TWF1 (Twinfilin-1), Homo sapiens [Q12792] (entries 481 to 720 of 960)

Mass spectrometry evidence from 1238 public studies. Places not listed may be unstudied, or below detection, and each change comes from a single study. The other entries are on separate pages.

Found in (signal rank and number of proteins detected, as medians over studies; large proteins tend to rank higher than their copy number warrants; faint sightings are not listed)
• HSMM-C3 cells | no. 1500 of 4100 (1 study)
• cholangiocytes | no. 2000 of 7500 (1 study)
• LN-18 cells | no. 1100 of 2300 (1 study)
• neural stem cells | no. 2200 of 8400 (2 studies, 1900 to 2400)
• brain | no. 1600 of 4900 (4 studies, 1300 to 2200)
• iPSC-derived macrophages | no. 1600 of 4500 (4 studies, 1100 to 4800)
• HepAD38 cells | no. 1600 of 4400 (1 study)
• cancer cell lines | no. 2000 of 6900 (2 studies, 1800 to 2200)
• GSC456 glioblastoma stem cells | no. 2000 of 7000 (1 study)
• SH-SY5Y cells | no. 2000 of 7300 (14 studies, middle half 1400 to 2300)
• iPSC-derived cardioids | no. 1600 of 4600 (1 study)
• kidney cortex | no. 1600 of 4600 (2 studies, 1400 to 1800)
• tumor-associated macrophages | no. 1600 of 4700 (2 studies, 1100 to 2200)
• monocyte-derived macrophages | no. 1800 of 5700 (7 studies, 1400 to 2600)
• SQ20B cells | no. 1400 of 3200 (1 study)
• NLF cells | no. 1400 of 3600 (1 study)
• PEO1 cells | no. 1900 of 6300 (1 study)
• SK-N-BE(2)-C cells | no. 1700 of 4700 (1 study)
• bronchoalveolar lavage fluid | no. 1400 of 3200 (2 studies, 1000 to 1700)
• iPSC-derived podocytes | no. 1400 of 3400 (1 study)
• BE(2)-C cells | no. 1800 of 5400 (2 studies, 1300 to 2300)
• hippocampal graft (Homo sapiens with Mus musculus) | no. 2100 of 7600 (1 study)
• HK-2 cells | no. 1700 of 4600 (2 studies, 1600 to 1700)
• MAST109 cells | no. 2300 of 8700 (1 study)
• WM239A cells | no. 2100 of 7200 (1 study)
• gingival crevicular fluid (Homo sapiens with microbial community) | no. 1200 of 2500 (1 study)
• synovial membrane | no. 2100 of 7000 (1 study)
• 786-O cells | no. 1100 of 2200 (1 study)
• OMM2.3 cells | no. 1400 of 3300 (1 study)
• H292 cells | no. 1000 of 1700 (1 study)
• HEK293A cells | no. 1600 of 4400 (1 study)
• HaCaT cells (Homo sapiens with Human alphaherpesvirus 1) | no. 1900 of 5800 (1 study)
• Expi293F cells | no. 1500 of 3400 (1 study)
• HepG2 cells | no. 1900 of 5800 (21 studies, middle half 1400 to 2500)
• cerebral cortex | no. 1900 of 5500 (4 studies, 1300 to 2400)
• WaGa cells (Homo sapiens with Merkel cell polyomavirus) | no. 1600 of 4200 (1 study)
• ascending colon | no. 1200 of 2300 (1 study)
• triple-negative breast cancer cells | no. 1200 of 2300 (1 study)
• BeWo b30 cells | no. 1600 of 4000 (1 study)
• neural progenitor cells | no. 2000 of 6500 (4 studies, 900 to 2400)
• appendix | no. 1100 of 2000 (1 study)
• CD8+ CAR-T cells | no. 2000 of 6400 (1 study)
• choroid plexus organoids | no. 2000 of 6300 (1 study)
• glomeruli | no. 1000 of 1600 (3 studies, 330 to 1100)
• leukemic stem/progenitor cells | no. 2300 of 7800 (1 study)
• iPSC-derived cardiomyocytes | no. 2000 of 6400 (4 studies, 1700 to 4400)
• JSQ-3 cells | no. 1500 of 3300 (1 study)
• VM-Cub-1 cells | no. 1300 of 2400 (1 study)
• proximal colon | no. 1000 of 1600 (1 study)
• spleen | no. 1500 of 3200 (1 study)
• BPH1 cells | no. 1000 of 1600 (1 study)
• SK-N-SH cells (Homo sapiens with Japanese encephalitis virus) | no. 1500 of 3200 (1 study)
• uterine fluid | no. 1300 of 2400 (1 study)
• HepaRG cells | no. 1200 of 2200 (2 studies)
• iPSC-derived neural cells | no. 2400 of 8300 (1 study)
• iPS cells | no. 2100 of 6700 (2 studies, 2100 to 2200)
• brain organoids (Homo sapiens with Oropouche virus) | no. 1900 of 5200 (1 study)
• OVCAR-8 cells | no. 2000 of 6000 (3 studies, 1500 to 2100)
• hepatocyte spheroids | no. 1500 of 3200 (3 studies, 1300 to 1900)
• distal colon | no. 1000 of 1600 (1 study)
• stem cell-derived cardiomyocyte aggregates | no. 1600 of 4000 (1 study)
• C3A cells | no. 1500 of 3400 (1 study)
• white matter | no. 1600 of 3600 (3 studies, 1300 to 2300)
• intrahepatic cholangiocarcinoma cell lines | no. 1400 of 2700 (1 study)
• pelvis bone marrow | no. 1900 of 5500 (1 study)
• skull | no. 1900 of 5100 (1 study)
• RD cells (Homo sapiens with Enterovirus A71) | no. 1300 of 2600 (1 study)
• dermis | no. 1300 of 2500 (2 studies, 940 to 1700)
• dentate gyrus | no. 1800 of 4900 (1 study)
• 2102Ep cells | no. 1500 of 3200 (1 study)
• AC16 cells (Homo sapiens with Severe acute respiratory syndrome coronavirus 2) | no. 1800 of 4400 (1 study)
• olfactory bulb | no. 1500 of 3000 (2 studies)
• SK-N-BE(2) cells | no. 2200 of 6600 (2 studies, 2100 to 2200)
• hippocampus | no. 1700 of 4200 (3 studies, 1400 to 2200)
• SK-N-BE(2) cells (Homo sapiens with Human alphaherpesvirus 3) | no. 2000 of 5600 (1 study)
• OCI-Ly1 cells | no. 2400 of 7900 (1 study)
• low-grade serous ovarian carcinoma cell lines | no. 2000 of 5500 (1 study)
• embryonic stem cells | no. 2300 of 7200 (5 studies, 1800 to 3100)
• pelvis | no. 2000 of 5400 (1 study)
• SK-N-SH cells (Homo sapiens with West Nile virus) | no. 1500 of 3200 (1 study)
• Huh7 cells (Homo sapiens with Dengue virus) | no. 1200 of 1800 (1 study)
• WM-266-4 cells | no. 1300 of 2500 (1 study)
• meninges | no. 1500 of 3100 (1 study)
• NCI-H292 cells | no. 1200 of 2000 (1 study)
• iPSC-derived midbrain dopaminergic neurons | no. 2300 of 6800 (2 studies, 2000 to 2500)
• SK-N-SH cells | no. 1600 of 3300 (1 study)
• NCI-H23 cells | no. 2000 of 5400 (2 studies, 1200 to 2900)
• high-grade glioma | no. 1600 of 3500 (2 studies, 1300 to 2000)
• hepatocyte-like cells | no. 1600 of 3300 (1 study)
• tonsil | no. 1700 of 3600 (2 studies, 1500 to 1900)
• subcutaneous adipose tissue | no. 1900 of 4800 (2 studies, 1400 to 2400)
• MDA-MB-435 cells | no. 1300 of 2000 (1 study)
• epithelial cells | no. 1500 of 2900 (1 study)
• lymph node | no. 1300 of 2000 (1 study)
• SF188 cells | no. 1500 of 2800 (1 study)
• iPSC-derived cortical neurons | no. 2100 of 5500 (2 studies, 1900 to 2200)
• hepatocytes | no. 1700 of 3500 (7 studies, 1500 to 2400)
• pheochromocytoma cells | no. 1700 of 3600 (1 study)
• induced neurons | no. 2500 of 7600 (3 studies, 1900 to 3000)
• kidney tubulointerstitium | no. 2300 of 6800 (1 study)
• BEAS-2B cells | no. 2000 of 5100 (2 studies, 1100 to 2900)
• ventricular zone | no. 1400 of 2600 (1 study)
• OV231 cells | no. 2400 of 7200 (1 study)
• vertebra | no. 2200 of 5700 (1 study)
• iPSC-derived microglia | no. 2000 of 4800 (4 studies, 890 to 3200)
• iPSC-derived neuronal cells | no. 2500 of 7600 (1 study)
• iPSC-derived myoblasts | no. 2200 of 5700 (1 study)
• olfactory mucosa | no. 1700 of 3300 (1 study)
• parietal cortex | no. 1800 of 3700 (1 study)
• AML cells | no. 2300 of 6200 (2 studies, 1600 to 3000)
• melanoma tumor | no. 1500 of 2700 (1 study)
• meningioma | no. 1400 of 2100 (1 study)
• THP-1 macrophages (Homo sapiens with Vaccinia virus) | no. 2500 of 7200 (1 study)
• cerebellum | no. 1800 of 3700 (4 studies, 1600 to 2400)
• adipocytes | no. 1800 of 3700 (2 studies, 1300 to 2300)
• cerebral organoids | no. 2300 of 6100 (7 studies, 1200 to 3100)
• imBMEP-A cells | no. 1800 of 3500 (1 study)
• carotid artery | no. 1400 of 2200 (1 study)
• pancreatic cancer cell lines | no. 1800 of 3500 (1 study)
• ChiPS4 cells | no. 1900 of 3900 (1 study)
• hepatic progenitor cells | no. 1700 of 3400 (1 study)
• articular chondrocytes | no. 2600 of 7200 (1 study)
• prefrontal cortex | no. 2800 of 8500 (1 study)
• D283 Med cells | no. 3000 of 9600 (1 study)
• NT2-D1 cells | no. 2100 of 4800 (1 study)
• A431/CCKBR cells | no. 1800 of 3500 (1 study)
• cartilage chondrocytes | no. 1700 of 3100 (1 study)
• endometrium | no. 1900 of 4000 (1 study)
• temporal lobe | no. 1900 of 3800 (1 study)
• adrenal gland | no. 2400 of 6300 (3 studies, 1600 to 3500)
• LUHMES cells | no. 2100 of 4700 (2 studies, 2000 to 2300)
• cortical plate | no. 1600 of 2600 (1 study)
• exocrine pancreas parenchyma | no. 1500 of 2500 (1 study)
• pluripotent stem cell-derived neurons | no. 2000 of 4100 (1 study)
• iPSC-derived midbrain progenitor cells | no. 2500 of 6700 (1 study)
• MM.1S cells | no. 2300 of 5400 (5 studies, 1100 to 2800)
• cortical neurons | no. 1500 of 2200 (1 study)
• mature monocyte-derived dendritic cells (Homo sapiens with human herpesvirus 2) | no. 1900 of 3800 (1 study)
• U937 cells | no. 2600 of 6800 (2 studies, 1800 to 3400)
• vertebra bone marrow | no. 2300 of 5400 (1 study)
• MO3.13 cells | no. 1800 of 3200 (1 study)
• double-positive cells | no. 2400 of 5800 (1 study)
• THP-1 macrophages | no. 2400 of 5500 (6 studies, 1800 to 2700)
• diffuse intrinsic pontine glioma cells | no. 1800 of 3300 (1 study)
• KMS-34 cells | no. 2200 of 4700 (1 study)
• dorsolateral prefrontal cortex | no. 1700 of 2800 (1 study)
• T cells | no. 2300 of 5100 (3 studies, 1900 to 2500)
• circulating osteoprogenitor cells | no. 1700 of 2900 (1 study)
• skull bone marrow | no. 2100 of 4300 (1 study)
• aortic valve | no. 2000 of 3800 (1 study)
• paraganglioma | no. 1900 of 3500 (1 study)
• induced pluripotent stem cells | no. 2900 of 7700 (14 studies, middle half 2200 to 3800)
• SK-BR-3 cells | no. 2400 of 5600 (3 studies, 1900 to 3000)
• perirhinal cortex | no. 2300 of 4900 (1 study)
• kidney organoids | no. 2000 of 3800 (2 studies, 1900 to 2100)
• germinal vesicle oocytes | no. 2600 of 6000 (1 study)
• IMR-32 cells | no. 1800 of 3200 (1 study)
• mesangial cells | no. 2700 of 6800 (1 study)
• telencephalic organoids | no. 2500 of 5900 (1 study)
• Kasumi-1 cells | no. 2200 of 4200 (1 study)
• H460 cells | no. 2300 of 4800 (2 studies, 1500 to 3100)
• middle temporal gyrus | no. 1900 of 3200 (1 study)
• memory T cells | no. 2500 of 5500 (1 study)
• mature monocyte-derived dendritic cells (Homo sapiens with human herpesvirus 1) | no. 2100 of 3800 (1 study)
• skin tumor | no. 2700 of 6500 (1 study)
• sensorimotor cortex | no. 1900 of 3200 (1 study)
• adrenal medulla | no. 1700 of 2400 (1 study)
• neuroblastoma cells | no. 2100 of 3800 (1 study)
• MDA-MB-231-LM2 cells | no. 2600 of 5600 (1 study)
• Merkel cell carcinoma xenograft tumor (Homo sapiens with Mus musculus) | no. 3600 of 11000 (1 study)
• THP-1 cells | no. 2700 of 5900 (13 studies, middle half 2400 to 3300)
• frontal cortex | no. 2200 of 4100 (3 studies, 1400 to 2400)
• SCaBER cells | no. 2600 of 5400 (1 study)
• testis | no. 2600 of 5700 (1 study)
• blood neutrophils | no. 2200 of 4100 (2 studies, 1900 to 2600)
• pleura | no. 2600 of 5500 (1 study)
• hematopoietic stem cells | no. 2100 of 3500 (1 study)
• iPSC-derived dopaminergic neurons | no. 3300 of 8800 (1 study)
• 3D bone model | no. 2000 of 3300 (1 study)
• brainstem organoids | no. 1900 of 3000 (1 study)
• HSC-6 cells | no. 2000 of 3200 (1 study)
• prostate tumor orthograft (Homo sapiens with Mus musculus) | no. 1900 of 3100 (1 study)
• Jurkat cells | no. 3000 of 7100 (10 studies, middle half 2400 to 3300)
• NBL-S cells | no. 2200 of 3900 (1 study)
• neurons | no. 2700 of 5800 (1 study)
• monocyte-derived mature dendritic cells (Homo sapiens with Human alphaherpesvirus 2) | no. 2200 of 3900 (1 study)
• PeTa cells | no. 2200 of 3700 (1 study)
• THP-1 cells (Homo sapiens with Semliki Forest virus) | no. 2500 of 4900 (1 study)
• amniotic fluid cells | no. 1900 of 2700 (1 study)
• peripheral blood mononuclear cells | no. 2800 of 6300 (3 studies, 2600 to 3500)
• temporal cortex | no. 2700 of 5300 (1 study)
• OPM-2 cells | no. 3300 of 8100 (1 study)
• THP-1 cells (Homo sapiens with Mycobacterium marinum) | no. 2000 of 3100 (1 study)
• monocyte-derived mature dendritic cells (Homo sapiens with Human alphaherpesvirus 1) | no. 2300 of 3900 (1 study)
• monocyte-derived mature dendritic cells | no. 2300 of 3900 (1 study)
• VL-17A cells | no. 2900 of 6100 (1 study)
• lymphoma cell lines | no. 3500 of 9100 (1 study)
• mobilized peripheral blood CD34+ cells | no. 3400 of 8300 (1 study)
• induced hepatocytes | no. 2800 of 5900 (1 study)
• HEK293T cells (Homo sapiens with Severe acute respiratory syndrome coronavirus 2) | no. 2700 of 5200 (1 study)
• stem cell-derived islets | no. 2600 of 4700 (1 study)
• cardiac organoids | no. 3100 of 6600 (1 study)
• entorhinal cortex | no. 2600 of 4800 (1 study)
• Ramos cells | no. 2600 of 4500 (5 studies, 1700 to 2800)
• mature monocyte-derived dendritic cells | no. 2400 of 3800 (1 study)
• stem cell-derived cerebral organoids | no. 2900 of 5600 (1 study)
• substantia nigra | no. 2800 of 5000 (2 studies, 2400 to 3200)
• SCC-25 cells | no. 2300 of 3300 (1 study)
• HEL92.1.7 cells | no. 3000 of 5800 (1 study)
• bone marrow plasma cells | no. 2800 of 4900 (2 studies, 2500 to 3100)
• temporal artery | no. 2600 of 4200 (1 study)
• left atrium | no. 2900 of 5300 (1 study)
• NCI-H929 cells | no. 3700 of 8500 (1 study)
• K562 cells | no. 3400 of 6900 (16 studies, middle half 2800 to 3600)
• blood platelets | no. 2500 of 3700 (2 studies, 2200 to 2800)
• bile duct | no. 2900 of 4600 (1 study)
• Burkitt lymphoma tumor | no. 3000 of 4900 (1 study)
• MV4-11 cells | no. 3600 of 7000 (4 studies, 2200 to 4400)
• HMy2.C1R cells | no. 3800 of 7700 (1 study)
• occipital cortex | no. 2700 of 3800 (1 study)
• myocardium | no. 3400 of 6000 (1 study)
• RPMI-8226 cells | no. 3400 of 6200 (2 studies, 2900 to 3900)
• right atrium | no. 3200 of 5200 (2 studies, 3100 to 3300)
• intermediate monocytes | no. 2800 of 4100 (1 study)
• naive T cells | no. 3300 of 5400 (1 study)
• heart | no. 2900 of 4200 (1 study)
• NALM-6 cells | no. 4100 of 8100 (1 study)
• H9 embryonic stem cells | no. 3100 of 4600 (1 study)
• LP-1 cells | no. 4200 of 8100 (1 study)
• H441 cells | no. 4200 of 7600 (1 study)
• NB4 cells | no. 3900 of 6000 (1 study)
• MEG-01 cells | no. 4400 of 7300 (2 studies, 4000 to 4700)
• UT-7 cells | no. 3900 of 5900 (1 study)
• hESC-derived organoids | no. 4400 of 7200 (1 study)
• MOLT-4 cells | no. 4100 of 6100 (1 study)
• OCI-AML3 cells | no. 4100 of 6000 (1 study)
• pluripotent stem cells | no. 3900 of 5600 (1 study)
• U1 cells (Homo sapiens with Human immunodeficiency virus 1) | no. 4200 of 6400 (1 study)
• JJN-3 cells | no. 4900 of 8400 (1 study)
• embryoid bodies | no. 4600 of 7200 (1 study)